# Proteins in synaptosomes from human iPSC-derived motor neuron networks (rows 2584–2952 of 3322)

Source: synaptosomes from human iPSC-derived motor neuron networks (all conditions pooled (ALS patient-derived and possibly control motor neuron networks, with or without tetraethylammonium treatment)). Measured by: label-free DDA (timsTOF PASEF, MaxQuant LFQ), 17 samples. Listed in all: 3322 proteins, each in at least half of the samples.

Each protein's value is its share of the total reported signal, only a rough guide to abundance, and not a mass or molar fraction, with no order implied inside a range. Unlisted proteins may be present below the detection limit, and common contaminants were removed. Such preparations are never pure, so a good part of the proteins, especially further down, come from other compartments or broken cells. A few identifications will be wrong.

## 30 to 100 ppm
AAAS (Aladin)	usual location: nucleus and nuclear pore complex
ACHE (Acetylcholinesterase)	usual location: synapse and secreted
ACOT1/ACOT2/ACOT6 (Acyl-coenzyme A thioesterase 1)	usual location: cytoplasm and cytosol
ACTR3B (Actin-related protein 3B)	usual location: cytoplasm and cytoskeleton
ADAM10 (Disintegrin and metalloproteinase domain-containing protein 10)	usual location: cell membrane and Golgi
ADAP1 (Arf-GAP with dual PH domain-containing protein 1)	usual location: nucleus and cytoplasm
ADPGK (ADP-dependent glucokinase)	usual location: secreted
AGFG1 (Arf-GAP domain and FG repeat-containing protein 1)	usual location: nucleus and cytoplasmic vesicle
AKR1C1 (Aldo-keto reductase family 1 member C1)	usual location: cytoplasm and cytosol
AKT3 (RAC-gamma serine/threonine-protein kinase)	usual location: nucleus and cytoplasm
ALCAM (CD166 antigen)	usual location: cell membrane and cell projection
ALDOB (Fructose-bisphosphate aldolase B)	usual location: cytoplasm and cytosol
ANK3 (Ankyrin-3)	usual location: cytoplasm and cytoskeleton
APLP2 (Amyloid beta precursor like protein 2)	usual location: cell membrane and nucleus
ARHGAP28 (Rho GTPase-activating protein 28)
ARID1A (AT-rich interactive domain-containing protein 1A)	usual location: nucleus
ASAH1 (Acid ceramidase)	usual location: lysosome and secreted
ASAP2 (Arf-GAP with SH3 domain, ANK repeat and PH domain-containing protein 2)	usual location: cytoplasm and Golgi
ASF1A (Histone chaperone ASF1A)	usual location: nucleus and chromosome
ASL (Argininosuccinate lyase)
ATP5PF (ATP synthase peripheral stalk subunit F6, mitochondrial)	usual location: mitochondrion
B2M (Beta-2-microglobulin)	usual location: secreted and cell surface
BICD2 (Protein bicaudal D homolog 2)	usual location: Golgi and cytoplasm
C2CD5 (C2 domain-containing protein 5)	usual location: cytoplasmic vesicle membrane and cytoplasm
CCDC6 (Coiled-coil domain-containing protein 6)	usual location: cytoplasm and cytoskeleton
CD2AP (CD2-associated protein)	usual location: cytoplasm and cytoskeleton
CDH7 (Cadherin-7)	usual location: cell membrane
CDK16 (Cyclin-dependent kinase 16)	usual location: cytoplasm and cytoplasmic vesicle
CDK4 (Cyclin-dependent kinase 4)	usual location: cytoplasm and nucleus
CENPE (Centromere-associated protein E)	usual location: chromosome and centromere
CFH (Complement factor H)	usual location: secreted
CLPB (Mitochondrial disaggregase)	usual location: mitochondrion
CLPX (ATP-dependent clpX-like chaperone, mitochondrial)	usual location: mitochondrion
CNOT1 (CCR4-NOT transcription complex subunit 1)	usual location: cytoplasm and p-body
COL5A1 (Collagen alpha-1(V) chain)	usual location: secreted and extracellular space
COLGALT1 (Procollagen galactosyltransferase 1)	usual location: endoplasmic reticulum
COMT (Catechol O-methyltransferase)	usual location: cytoplasm and cell membrane
COPG2 (Coatomer subunit gamma-2)	usual location: cytoplasm and cytosol
CSNK1A1 (Casein kinase I isoform alpha)	usual location: cytoplasm and cytoskeleton
DAP (Death-associated protein 1)
DCUN1D3 (DCN1-like protein 3)	usual location: cell membrane and cytoplasm
DCXR (L-xylulose reductase)	usual location: membrane
DIABLO (Diablo IAP-binding mitochondrial protein)	usual location: mitochondrion and cytoplasm
DLAT (Dihydrolipoyllysine-residue acetyltransferase component of pyruvate dehydrogenase complex, mitochondrial)	usual location: mitochondrion
DNAJC11 (DnaJ homolog subfamily C member 11)	usual location: mitochondrion
DNAJC3 (DnaJ homolog subfamily C member 3)	usual location: endoplasmic reticulum
DPCD (Protein DPCD)
DSG2 (Desmoglein-2)	usual location: cell membrane and cell junction
DTYMK (Thymidylate kinase)
ELAC2 (Zinc phosphodiesterase ELAC protein 2)	usual location: mitochondrion and nucleus
ERC2 (ERC protein 2)	usual location: cytoplasm and synapse
ERO1A (ERO1-like protein alpha)	usual location: endoplasmic reticulum and Golgi
FABP3 (Fatty acid-binding protein, heart)	usual location: cytoplasm
FECH (Ferrochelatase, mitochondrial)	usual location: mitochondrion
FGF13 (Fibroblast growth factor 13)	usual location: nucleus and cytoplasm
FKBP8 (Peptidyl-prolyl cis-trans isomerase FKBP8)	usual location: mitochondrion
FRMD4A (FERM domain-containing protein 4A)	usual location: cytoplasm and cytoskeleton
GAB2 (GRB2-associated-binding protein 2)	usual location: cytoplasm and cell membrane
GBE1 (1,4-alpha-glucan-branching enzyme)
GLDC (Glycine dehydrogenase (decarboxylating), mitochondrial)	usual location: mitochondrion
GNG7 (Guanine nucleotide-binding protein G(I)/G(S)/G(O) subunit gamma-7)	usual location: cell membrane
GOLGA7 (Golgin subfamily A member 7)	usual location: Golgi
GOLM1 (Golgi membrane protein 1)	usual location: Golgi
GOLM2 (Protein GOLM2)	usual location: membrane
GPRASP2 (G-protein coupled receptor-associated sorting protein 2)
GRIP1 (Glutamate receptor-interacting protein 1)	usual location: cytoplasmic vesicle and perikaryon
HDHD2 (Haloacid dehalogenase-like hydrolase domain-containing protein 2)
HEATR6 (HEAT repeat-containing protein 6)
HIBADH (3-hydroxyisobutyrate dehydrogenase, mitochondrial)	usual location: mitochondrion
HIKESHI (Protein Hikeshi)	usual location: cytoplasm and cytosol
HSD17B12 (Very-long-chain 3-oxoacyl-CoA reductase)	usual location: endoplasmic reticulum
HSPA2 (Heat shock-related 70 kDa protein 2)	usual location: cytoplasm and cytoskeleton
HSPBP1 (Hsp70-binding protein 1)
IGFBP7 (Insulin-like growth factor-binding protein 7)	usual location: secreted
INF2 (Inverted formin-2)	usual location: cytoplasm and perinuclear region
ITPK1 (Inositol-tetrakisphosphate 1-kinase)
KCTD10 (BTB/POZ domain-containing adapter for CUL3-mediated RhoA degradation protein 3)	usual location: nucleus
LAMA5 (Laminin subunit alpha-5)	usual location: secreted and extracellular space
LCLAT1 (Lysocardiolipin acyltransferase 1)	usual location: endoplasmic reticulum
LIMD1 (LIM domain-containing protein 1)	usual location: cytoplasm and nucleus
LMAN2 (Vesicular integral-membrane protein VIP36)	usual location: endoplasmic reticulum and Golgi
LSM1 (U6 snRNA-associated Sm-like protein LSm1)	usual location: cytoplasm and p-body
LSM14B (Protein LSM14 homolog B)	usual location: cytoplasm and cytoplasmic ribonucleoprotein granule
LYPLA1 (Acyl-protein thioesterase 1)	usual location: cytoplasm and cell membrane
MAPK7 (Mitogen-activated protein kinase 7)	usual location: cytoplasm and nucleus
MAVS (Mitochondrial antiviral-signaling protein)	usual location: mitochondrion and peroxisome
MCM2 (DNA replication licensing factor MCM2)	usual location: nucleus and chromosome
MFAP1 (Microfibrillar-associated protein 1)	usual location: nucleus
MMGT1 (ER membrane protein complex subunit 5)	usual location: endoplasmic reticulum and Golgi
MOGS (Mannosyl-oligosaccharide glucosidase)	usual location: endoplasmic reticulum
MRPL13 (Large ribosomal subunit protein uL13m)	usual location: mitochondrion
MRPL43 (Large ribosomal subunit protein mL43)	usual location: mitochondrion
MRPL53 (Large ribosomal subunit protein mL53)	usual location: mitochondrion
MRPL55 (Large ribosomal subunit protein mL55)	usual location: mitochondrion
MRPS30 (Large ribosomal subunit protein mL65)	usual location: mitochondrion
MSI2 (RNA-binding protein Musashi homolog 2)	usual location: cytoplasm
MTREX (Exosome RNA helicase MTR4)	usual location: nucleus and nucleoplasm
MYH10 (Myosin-10)	usual location: cell projection and lamellipodium
NAMPT (Nicotinamide phosphoribosyltransferase)	usual location: nucleus and cytoplasm
NCOA5 (Nuclear receptor coactivator 5)	usual location: nucleus
NDUFS2 (NADH dehydrogenase [ubiquinone] iron-sulfur protein 2, mitochondrial)	usual location: mitochondrion
NOPCHAP1 (NOP protein chaperone 1)	usual location: nucleus
NSUN2 (RNA cytosine C(5)-methyltransferase NSUN2)	usual location: nucleus and nucleolus
NUP107 (Nuclear pore complex protein Nup107)	usual location: nucleus and nuclear pore complex
PAWR (PRKC apoptosis WT1 regulator protein)	usual location: cytoplasm and nucleus
PC (Pyruvate carboxylase, mitochondrial)	usual location: mitochondrion
PCDH1 (Protocadherin-1)	usual location: cell junction and cell membrane
PDCL3 (Phosducin-like protein 3)	usual location: cytoplasm and perinuclear region
PDE12 (2',5'-phosphodiesterase 12)	usual location: mitochondrion
PDHX (Pyruvate dehydrogenase protein X component, mitochondrial)	usual location: mitochondrion
PDS5A (Sister chromatid cohesion protein PDS5 homolog A)	usual location: nucleus
PDS5B (Sister chromatid cohesion protein PDS5 homolog B)	usual location: nucleus
PEX5L (PEX5-related protein)	usual location: cytoplasm and membrane
PIK3C2B (Phosphatidylinositol 4-phosphate 3-kinase C2 domain-containing subunit beta)	usual location: microsome and cell membrane
PIK3R1 (Phosphatidylinositol 3-kinase regulatory subunit alpha)
PREP (Prolyl endopeptidase)	usual location: cytoplasm
PRP4K (Serine/threonine-protein kinase PRP4 homolog)	usual location: nucleus and chromosome
PRPF31 (U4/U6 small nuclear ribonucleoprotein Prp31)	usual location: nucleus and cajal body
PSME3 (Proteasome activator complex subunit 3)	usual location: nucleus and cytoplasm
PTGR3 (Prostaglandin reductase 3)	usual location: peroxisome
PTPN9 (Tyrosine-protein phosphatase non-receptor type 9)	usual location: cytoplasm
PTPRN2 (Receptor-type tyrosine-protein phosphatase N2)	usual location: cytoplasmic vesicle and secretory vesicle membrane
PURA (Transcriptional activator protein Pur-alpha)	usual location: nucleus
RDH13 (Retinol dehydrogenase 13)	usual location: mitochondrion
REEP1 (Receptor expression-enhancing protein 1)	usual location: membrane and mitochondrion
RFC3 (Replication factor C subunit 3)	usual location: nucleus
RIMS2 (Regulating synaptic membrane exocytosis protein 2)
RMC1 (Regulator of MON1-CCZ1 complex)	usual location: lysosome and late endosome membrane
RPAP1 (RNA polymerase II-associated protein 1)	usual location: nucleus
RRAGB/RRAGA (Ras-related GTP-binding protein B)	usual location: cytoplasm and lysosome
SAFB2 (Scaffold attachment factor B2)	usual location: cytoplasm and nucleus
SCO1 (Protein SCO1 homolog, mitochondrial)	usual location: mitochondrion
SKIC3 (Superkiller complex protein 3)	usual location: cytoplasm and nucleus
SLC12A6 (Solute carrier family 12 member 6)	usual location: cell membrane and basolateral cell membrane
SLC1A3 (Excitatory amino acid transporter 1)	usual location: cell membrane
SLC25A4 (ADP/ATP translocase 1)	usual location: mitochondrion and membrane
SMIM20 (Small integral membrane protein 20)	usual location: mitochondrion and secreted
SNU13 (NHP2-like protein 1)	usual location: nucleus and nucleolus
SRPK1 (SRSF protein kinase 1)	usual location: cytoplasm and nucleus
SRRM1 (Serine/arginine repetitive matrix protein 1)	usual location: nucleus
STARD3NL (STARD3 N-terminal-like protein)	usual location: late endosome membrane
STRBP (Spermatid perinuclear RNA-binding protein)	usual location: cytoplasm
STX16 (Syntaxin-16)	usual location: Golgi and cytoplasm
SUPT6H (Transcription elongation factor SPT6)	usual location: nucleus
SURF4 (Surfeit locus protein 4)	usual location: endoplasmic reticulum and Golgi
TCEA1 (Transcription elongation factor A protein 1)	usual location: nucleus
TGFB2 (Transforming growth factor beta-2 proprotein)	usual location: secreted and extracellular space
TMED8 (Protein TMED8)
TMUB1 (Transmembrane and ubiquitin-like domain-containing protein 1)	usual location: membrane and postsynaptic cell membrane
TOMM6 (Mitochondrial import receptor subunit TOM6 homolog)	usual location: mitochondrion
TPX2 (Targeting protein for Xklp2)	usual location: nucleus and cytoplasm
TTYH1 (Protein tweety homolog 1)	usual location: cell membrane
UBAC1 (Ubiquitin-associated domain-containing protein 1)	usual location: cytoplasm
UBAP2 (Ubiquitin-associated protein 2)	usual location: nucleus and chromosome
UBE2J1 (Ubiquitin-conjugating enzyme E2 J1)	usual location: endoplasmic reticulum
UBE2K (Ubiquitin-conjugating enzyme E2 K)	usual location: cytoplasm
UBXN6 (UBX domain-containing protein 6)	usual location: cytoplasm and cytosol
UCHL5 (Ubiquitin carboxyl-terminal hydrolase isozyme L5)	usual location: cytoplasm and nucleus
UPF3B (Regulator of nonsense transcripts 3B)	usual location: nucleus and cytoplasm
VCPIP1 (Deubiquitinating protein VCPIP1)	usual location: nucleus and cytoplasm
VPS37B (Vacuolar protein sorting-associated protein 37B)	usual location: late endosome membrane
VPS37C (Vacuolar protein sorting-associated protein 37C)	usual location: late endosome membrane
VPS45 (Vacuolar protein sorting-associated protein 45)
WDR77 (Methylosome protein WDR77)	usual location: nucleus and cytoplasm
WNK3 (Serine/threonine-protein kinase WNK3)	usual location: cytoplasm
XPR1 (Solute carrier family 53 member 1)	usual location: cell membrane
YIF1A (Protein YIF1A)	usual location: endoplasmic reticulum and Golgi
YLPM1 (YLP motif-containing protein 1)	usual location: nucleus
ZFYVE1 (Zinc finger FYVE domain-containing protein 1)	usual location: Golgi and endoplasmic reticulum
ZW10 (Centromere/kinetochore protein zw10 homolog)	usual location: cytoplasm and endoplasmic reticulum
ZZEF1 (Zinc finger ZZ-type and EF-hand domain-containing protein 1)

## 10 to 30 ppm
ABHD16A (Phosphatidylserine lipase ABHD16A)	usual location: membrane
ACOT9 (Acyl-coenzyme A thioesterase 9, mitochondrial)	usual location: mitochondrion
AHNAK2 (Protein AHNAK2)	usual location: nucleus
AKAP1 (A-kinase anchor protein 1, mitochondrial)	usual location: mitochondrion
AMFR (E3 ubiquitin-protein ligase AMFR)	usual location: endoplasmic reticulum
APC (Adenomatous polyposis coli protein)	usual location: cell junction and adherens junction
ARHGAP17 (Rho GTPase-activating protein 17)	usual location: membrane and cytoplasm
ARHGAP21 (Rho GTPase-activating protein 21)	usual location: Golgi and cell junction
ARL6IP4 (ADP-ribosylation factor-like protein 6-interacting protein 4)	usual location: nucleus and nucleolus
ASCC2 (Activating signal cointegrator 1 complex subunit 2)	usual location: nucleus
ATE1 (Arginyl-tRNA--protein transferase 1)
ATL1 (Atlastin-1)	usual location: endoplasmic reticulum and Golgi
BAZ1B (Tyrosine-protein kinase BAZ1B)	usual location: nucleus
BCLAF1 (Bcl-2-associated transcription factor 1)	usual location: cytoplasm and nucleus
BLOC1S3 (Biogenesis of lysosome-related organelles complex 1 subunit 3)	usual location: cytoplasm
BLVRA (Biliverdin reductase A)	usual location: cytoplasm and cytosol
BRD2 (Bromodomain-containing protein 2)	usual location: nucleus and chromosome
BTF3 (Transcription factor BTF3)	usual location: cytoplasm and nucleus
CAMKK2 (Calcium/calmodulin-dependent protein kinase kinase 2)	usual location: nucleus and cytoplasm
CAPN5 (Calpain-5)
CD44 (CD44 antigen)	usual location: cell membrane and cell projection
CDC42BPA (Serine/threonine-protein kinase MRCK alpha)	usual location: cytoplasm and cell projection
CDH10 (Cadherin-10)	usual location: cell membrane
CEACAM8 (Cell adhesion molecule CEACAM8)	usual location: cell membrane and cell surface
CERS2 (Ceramide synthase 2)	usual location: endoplasmic reticulum
CFAP298 (Cilia- and flagella-associated protein 298)	usual location: cytoplasm and cytoskeleton
CILP2 (Cartilage intermediate layer protein 2)	usual location: secreted and extracellular space
CKAP2 (Cytoskeleton-associated protein 2)	usual location: cytoplasm and cytoskeleton
CLVS1 (Clavesin-1)	usual location: Golgi and cytoplasmic vesicle
CMBL (Carboxymethylenebutenolidase homolog)	usual location: cytoplasm and cytosol
CNPY4 (Protein canopy homolog 4)	usual location: secreted
COQ6 (Ubiquinone biosynthesis monooxygenase COQ6, mitochondrial)	usual location: mitochondrion and Golgi
CORO2B (Coronin-2B)	usual location: cytoplasm and cytoskeleton
COX7C (Cytochrome c oxidase subunit 7C, mitochondrial)	usual location: mitochondrion
CUSTOS (Protein CUSTOS)	usual location: nucleus
CZIB (CXXC motif containing zinc binding protein)
DDR1 (Epithelial discoidin domain-containing receptor 1)	usual location: cell membrane and secreted
DDX19B (ATP-dependent RNA helicase DDX19B)	usual location: cytoplasm and nucleus
DDX46 (Probable ATP-dependent RNA helicase DDX46)	usual location: nucleus and cajal body
DDX50 (ATP-dependent RNA helicase DDX50)	usual location: nucleus and nucleolus
DLG1 (Disks large homolog 1)	usual location: cell membrane and basolateral cell membrane
DNAJA3 (DnaJ homolog subfamily A member 3, mitochondrial)	usual location: mitochondrion and cytoplasm
DNAJC12 (DnaJ homolog subfamily C member 12)	usual location: cytoplasm
DNAJC9 (DnaJ homolog subfamily C member 9)	usual location: nucleus and cytoplasm
DPP6 (A-type potassium channel modulatory protein DPP6)	usual location: cell membrane
DUT (Deoxyuridine 5'-triphosphate nucleotidohydrolase, mitochondrial)	usual location: nucleus and mitochondrion
ECI2 (Enoyl-CoA delta isomerase 2)	usual location: mitochondrion and peroxisome
EEF1D (Elongation factor 1-delta)	usual location: nucleus
EIF2AK2 (Interferon-induced, double-stranded RNA-activated protein kinase)	usual location: cytoplasm and nucleus
EIF2B2 (Translation initiation factor eIF2B subunit beta)	usual location: cytoplasm and cytosol
EIF3G (Eukaryotic translation initiation factor 3 subunit G)	usual location: cytoplasm and nucleus
ELAVL3 (ELAV-like protein 3)
ELOA (Elongin-A)	usual location: nucleus
ELP1 (Elongator complex protein 1)	usual location: cytoplasm and nucleus
ENAH (Protein enabled homolog)	usual location: cytoplasm and cytoskeleton
EPPK1 (Epiplakin)	usual location: cytoplasm and cytoskeleton
FAM114A1 (Protein NOXP20)	usual location: cytoplasm
FIS1 (Mitochondrial fission 1 protein)	usual location: mitochondrion and peroxisome
FKBP15 (FK506-binding protein 15)	usual location: cytoplasm and cell projection
FLII (Protein flightless-1 homolog)	usual location: nucleus and cytoplasm
FRMPD4 (FERM and PDZ domain-containing protein 4)	usual location: cell projection and dendritic spine
FXR1 (RNA-binding protein FXR1)
GEMIN5 (Gem-associated protein 5)	usual location: nucleus and nucleoplasm
GLYR1 (Cytokine-like nuclear factor N-PAC)	usual location: nucleus and chromosome
GPX1 (Glutathione peroxidase 1)	usual location: cytoplasm and mitochondrion
GRWD1 (Glutamate-rich WD repeat-containing protein 1)	usual location: nucleus and nucleolus
H2AC20/H2AJ (Histone H2A type 2-C)	usual location: nucleus and chromosome
HAT1 (Histone acetyltransferase type B catalytic subunit)	usual location: nucleus and mitochondrion
HEATR1 (HEAT repeat-containing protein 1)	usual location: nucleus and nucleolus
HEG1 (Protein HEG homolog 1)	usual location: cell membrane and cell junction
HEXB (Beta-hexosaminidase subunit beta)	usual location: lysosome and cytoplasmic vesicle
HNRNPLL (Heterogeneous nuclear ribonucleoprotein L-like)
HPS6 (BLOC-2 complex member HPS6)	usual location: microsome membrane and cytoplasm
HYCC2 (Hyccin 2)	usual location: cytoplasm and cytosol
IGFBP2 (Insulin-like growth factor-binding protein 2)	usual location: secreted
INPP1 (Inositol polyphosphate 1-phosphatase)
INPP4A (Inositol polyphosphate-4-phosphatase type I A)	usual location: early endosome membrane and recycling endosome membrane
IPO4 (Importin-4)	usual location: cytoplasm and nucleus
ISOC2 (Isochorismatase domain-containing protein 2)	usual location: cytoplasm and nucleus
ITFG1 (T-cell immunomodulatory protein)	usual location: secreted and membrane
ITGB3 (Integrin beta-3)	usual location: cell membrane and cell projection
ITGB5 (Integrin beta-5)	usual location: cell membrane
IVD (Isovaleryl-CoA dehydrogenase, mitochondrial)	usual location: mitochondrion
KCNIP1 (A-type potassium channel modulatory protein KCNIP1)	usual location: cell membrane and cytoplasm
KIAA0930 (Uncharacterized protein KIAA0930)
KIAA1217 (Sickle tail protein homolog)	usual location: cytoplasm and cytoskeleton
LEMD3 (Inner nuclear membrane protein Man1)	usual location: nucleus
LINGO1 (Leucine-rich repeat and immunoglobulin-like domain-containing nogo receptor-interacting protein 1)	usual location: cell membrane
LIPG (Endothelial lipase)	usual location: secreted
LRRC8A (Volume-regulated anion channel subunit LRRC8A)	usual location: cell membrane and lysosome
LRRCC1 (Leucine-rich repeat and coiled-coil domain-containing protein 1)	usual location: cytoplasm and cytoskeleton
LTBP1 (Latent-transforming growth factor beta-binding protein 1)	usual location: secreted and extracellular space
LYAR (Cell growth-regulating nucleolar protein)	usual location: nucleus and nucleolus
LYZ (Lysozyme C)	usual location: secreted
MBOAT7 (Membrane-bound acylglycerophosphatidylinositol O-acyltransferase MBOAT7)	usual location: endoplasmic reticulum
MCM5 (DNA replication licensing factor MCM5)	usual location: nucleus and chromosome
MLH1 (DNA mismatch repair protein Mlh1)	usual location: nucleus and chromosome
MMUT (Methylmalonyl-CoA mutase, mitochondrial)	usual location: mitochondrion and cytoplasm
MPP1 (55 kDa erythrocyte membrane protein)	usual location: cell membrane and cell projection
MRPS23 (Small ribosomal subunit protein mS23)	usual location: mitochondrion
MRPS26 (Small ribosomal subunit protein mS26)	usual location: mitochondrion
MRPS28 (Small ribosomal subunit protein bS1m)	usual location: mitochondrion
MRTFA (Myocardin-related transcription factor A)	usual location: cytoplasm and nucleus
MTA2 (Metastasis-associated protein MTA2)	usual location: nucleus
MTMR12 (Myotubularin-related protein 12)	usual location: cytoplasm and sarcoplasmic reticulum
MTOR (Serine/threonine-protein kinase mTOR)	usual location: lysosome and endoplasmic reticulum
MYCBP (c-Myc-binding protein)	usual location: cytoplasm and nucleus
MYLK (Myosin light chain kinase, smooth muscle)	usual location: cytoplasm and cell projection
NACAD (NAC-alpha domain-containing protein 1)	usual location: cytoplasm and nucleus
NCAM1 (Neural cell adhesion molecule 1)	usual location: cell membrane and secreted
NCAM2 (Neural cell adhesion molecule 2)	usual location: cell membrane
NCOR1 (Nuclear receptor corepressor 1)	usual location: nucleus
NEDD1 (Protein NEDD1)	usual location: cytoplasm and cytoskeleton
NFXL1 (NF-X1-type zinc finger protein NFXL1)	usual location: membrane
NHERF2 (Na(+)/H(+) exchange regulatory cofactor NHE-RF2)	usual location: endomembrane system and nucleus
NHP2 (H/ACA ribonucleoprotein complex subunit 2)	usual location: nucleus and nucleolus
NIFK (MKI67 FHA domain-interacting nucleolar phosphoprotein)	usual location: nucleus and nucleolus
NLGN4X (Neuroligin-4, X-linked)	usual location: cell membrane and postsynaptic density membrane
NOC2L (Nucleolar complex protein 2 homolog)	usual location: nucleus and nucleoplasm
NQO2 (Ribosyldihydronicotinamide dehydrogenase [quinone])	usual location: cytoplasm
NRXN2/NRXN1 (Neurexin-2)	usual location: presynaptic cell membrane
NSD3 (Histone-lysine N-methyltransferase NSD3)	usual location: nucleus and chromosome
NT5DC2 (5'-nucleotidase domain-containing protein 2)	usual location: cytoplasm
PBX1 (Pre-B-cell leukemia transcription factor 1)	usual location: nucleus
PBX3/PBX2 (Pre-B-cell leukemia transcription factor 3)	usual location: nucleus
PCBP3 (Poly(rC)-binding protein 3)	usual location: cytoplasm
PHACTR1 (Phosphatase and actin regulator 1)	usual location: cytoplasm and synapse
PLEKHA8/PLEKHA8P1 (Pleckstrin homology domain-containing family A member 8)	usual location: Golgi and membrane
PLOD1 (Procollagen-lysine,2-oxoglutarate 5-dioxygenase 1)	usual location: rough endoplasmic reticulum membrane
POR (NADPH--cytochrome P450 reductase)	usual location: endoplasmic reticulum
PPFIBP1 (Liprin-beta-1)	usual location: cytoplasm and cell cortex
PPP1R9A (Neurabin-1)	usual location: cytoplasm and cytoskeleton
PPP6C (Serine/threonine-protein phosphatase 6 catalytic subunit)	usual location: mitochondrion and cytoplasm
PRRC1 (Protein PRRC1)	usual location: Golgi and cytoplasm
PTGR1 (Prostaglandin reductase 1)	usual location: cytoplasm
PTRHD1 (Putative peptidyl-tRNA hydrolase PTRHD1)
QSOX1 (Sulfhydryl oxidase 1)	usual location: Golgi and secreted
RAF1 (RAF proto-oncogene serine/threonine-protein kinase)	usual location: cytoplasm and cell membrane
RAPGEF2 (Rap guanine nucleotide exchange factor 2)	usual location: cytoplasm and perinuclear region
RBM4 (RNA-binding protein 4)	usual location: nucleus and nucleolus
REXO2 (Oligoribonuclease, mitochondrial)	usual location: mitochondrion and cytoplasm
RIOK1 (Serine/threonine-protein kinase RIO1)	usual location: cytoplasm and cytosol
RIPOR1 (Rho family-interacting cell polarization regulator 1)	usual location: cytoplasm and Golgi
RPE/RPEL1 (Ribulose-phosphate 3-epimerase)
RPRD1B (Regulation of nuclear pre-mRNA domain-containing protein 1B)	usual location: nucleus
RTCA (RNA 3'-terminal phosphate cyclase)	usual location: nucleus and nucleoplasm
SAP18 (Histone deacetylase complex subunit SAP18)	usual location: nucleus and cytoplasm
SCCPDH (Saccharopine dehydrogenase-like oxidoreductase)
SEC11A (Signal peptidase complex catalytic subunit SEC11A)	usual location: endoplasmic reticulum
SETD1A (Histone-lysine N-methyltransferase SETD1A)	usual location: nucleus and chromosome
SH3BGRL (Adapter SH3BGRL)	usual location: cytoplasm and cytosol
SH3RF1 (E3 ubiquitin-protein ligase SH3RF1)	usual location: cytoplasm and perinuclear region
SIK3 (Serine/threonine-protein kinase SIK3)	usual location: cytoplasm
SLC25A1 (Tricarboxylate transport protein, mitochondrial)	usual location: mitochondrion
SLC39A7 (Zinc transporter SLC39A7)	usual location: endoplasmic reticulum and Golgi
SLC5A7 (High affinity choline transporter 1)	usual location: presynaptic cell membrane and cell projection
SMAD2 (Mothers against decapentaplegic homolog 2)	usual location: cytoplasm and nucleus
SMG8 (Nonsense-mediated mRNA decay factor SMG8)
SNRPB2 (U2 small nuclear ribonucleoprotein B'')	usual location: nucleus
SPRY4 (Protein sprouty homolog 4)	usual location: cytoplasm and cell projection
SQSTM1 (Sequestosome-1)	usual location: cytoplasmic vesicle and autophagosome
SRP54 (Signal recognition particle subunit SRP54)	usual location: nucleus and cytoplasm
SRSF5 (Serine/arginine-rich splicing factor 5)	usual location: nucleus
STRN (Striatin)	usual location: cytoplasm and membrane
SULF1 (Extracellular sulfatase Sulf-1)	usual location: endoplasmic reticulum and Golgi
SYMPK (Symplekin)	usual location: cytoplasm and cytoskeleton
SYP (Synaptophysin)	usual location: cytoplasmic vesicle and secretory vesicle
TAB3 (TGF-beta-activated kinase 1 and MAP3K7-binding protein 3)
TAX1BP3 (Tax1-binding protein 3)	usual location: cytoplasm and nucleus
TBL2 (Transducin beta-like protein 2)
TCOF1 (Treacle protein)	usual location: nucleus and nucleolus
TECR (Very-long-chain enoyl-CoA reductase)	usual location: endoplasmic reticulum
TIMM10B (Mitochondrial import inner membrane translocase subunit Tim10 B)	usual location: mitochondrion
TIMM44 (Mitochondrial import inner membrane translocase subunit TIM44)	usual location: mitochondrion
TMCO1 (Calcium load-activated calcium channel)	usual location: endoplasmic reticulum and Golgi
TMED9 (Transmembrane emp24 domain-containing protein 9)	usual location: endoplasmic reticulum and Golgi
TMEM9B (Transmembrane protein 9B)	usual location: lysosome and early endosome membrane
TNPO2 (Transportin-2)	usual location: cytoplasm and nucleus
TNPO3 (Transportin-3)	usual location: nucleus and cytoplasm
TOMM20 (Mitochondrial import receptor subunit TOM20 homolog)	usual location: mitochondrion
TPD52 (Tumor protein D52)
TRIP6 (Thyroid receptor-interacting protein 6)	usual location: cytoplasm and cytoskeleton
TSNAX (Translin-associated protein X)	usual location: cytoplasm and perinuclear region
TTBK1 (Tau-tubulin kinase 1)	usual location: cytoplasm
TUT4 (Terminal uridylyltransferase 4)	usual location: nucleus and cytoplasm
TXNDC12 (Thioredoxin domain-containing protein 12)	usual location: endoplasmic reticulum
TYMS (Thymidylate synthase)	usual location: nucleus and cytoplasm
UBA3 (NEDD8-activating enzyme E1 catalytic subunit)
UBL7 (Ubiquitin-like protein 7)
UPF2 (Regulator of nonsense transcripts 2)	usual location: cytoplasm and perinuclear region
UROD (Uroporphyrinogen decarboxylase)	usual location: cytoplasm and cytosol
WAPL (Wings apart-like protein homolog)	usual location: nucleus and chromosome
WDR48 (WD repeat-containing protein 48)	usual location: nucleus and cytoplasm
WWP2 (NEDD4-like E3 ubiquitin-protein ligase WWP2)	usual location: nucleus
YME1L1 (ATP-dependent zinc metalloprotease YME1L1)	usual location: mitochondrion
YTHDF2 (YTH domain-containing family protein 2)	usual location: cytoplasm and cytosol
ZC3H13 (Zinc finger CCCH domain-containing protein 13)	usual location: nucleus and nucleoplasm
ZMPSTE24 (CAAX prenyl protease 1 homolog)	usual location: endoplasmic reticulum and nucleus